Title: Equus caballus LAMP1 – Lysosomal associated membrane protein 1 [A0A9L0TAL9]

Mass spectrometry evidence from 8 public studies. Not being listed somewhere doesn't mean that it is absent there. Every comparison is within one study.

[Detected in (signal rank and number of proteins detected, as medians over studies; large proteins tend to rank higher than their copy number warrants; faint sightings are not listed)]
superficial digital flexor tendon: no. 270 of 4600 (1 study)
blood serum: no. 57 of 110 (1 study)
deep digital flexor tendon: no. 340 of 3900 (1 study)
common digital extensor tendon: no. 390 of 3800 (1 study)
endometrium: no. 820 of 2000 (1 study)
articular cartilage: no. 1000 of 3000 (1 study)
myofibroblasts: no. 1300 of 3200 (1 study)
right atrium: no. 1600 of 3900 (2 studies, 1100 to 2100)
left atrium: no. 1400 of 3100 (3 studies, 1200 to 2300)
left ventricle: no. 1800 of 3600 (2 studies, 1300 to 2300)
right ventricle: no. 2100 of 4600 (1 study)

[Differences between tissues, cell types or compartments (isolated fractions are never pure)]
Equus caballus | superficial digital flexor tendon vs common digital extensor tendon | 1.6x higher (n=19)